## sun1 Secreted beta-glucosidase sun1, Aspergillus fumigatus [Q4WGL5]

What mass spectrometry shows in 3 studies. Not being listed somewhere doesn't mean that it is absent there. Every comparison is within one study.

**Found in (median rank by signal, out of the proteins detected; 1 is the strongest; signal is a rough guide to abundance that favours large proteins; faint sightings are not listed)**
- mycelium: #230 of 1400 (2 studies, 64 to 400)

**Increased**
- swollen conidia (4 h) vs resting conidia [conidia of Aspergillus fumigatus, surface proteins released by trypsin shaving]: quantified only in A. fumigatus swollen (n=3)
- tebuconazole (0.5 µg/mL, 24 h) vs untreated [mycelium of Aspergillus fumigatus ATCC 40014 grown in YPD broth]: 1.9-fold (n=3)